Title: GDF9 – Growth/differentiation factor 9, Homo sapiens

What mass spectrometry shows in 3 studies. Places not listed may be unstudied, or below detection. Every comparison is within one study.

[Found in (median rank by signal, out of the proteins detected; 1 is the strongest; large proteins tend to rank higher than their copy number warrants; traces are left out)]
- germinal vesicle oocytes | no. 170 of 6000 (1 study)
- oocytes | no. 160 of 1900 (1 study)
- 2-cell embryo | no. 440 of 6100 (1 study)
- blastocyst | no. 1100 of 5800 (1 study)
- lymphoma cell lines | no. 2900 of 9100 (1 study)

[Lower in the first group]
- human oocytes and preimplantation embryos from clinically discarded material; 2-cell embryo vs germinal vesicle oocyte: 3.8-fold (n=2)